Os06g0309200 (Os06g0309200 protein), Oryza sativa

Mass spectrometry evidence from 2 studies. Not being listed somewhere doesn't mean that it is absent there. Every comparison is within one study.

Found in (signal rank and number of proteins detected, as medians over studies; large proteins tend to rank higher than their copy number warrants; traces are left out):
leaf — rank 3300 of 7700 (2 studies, 2400 to 4100)
seed — rank 3700 of 6000 (1 study)

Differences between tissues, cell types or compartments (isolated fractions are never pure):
seed vs leaf [Oryza sativa]: 2.2x lower (n=3)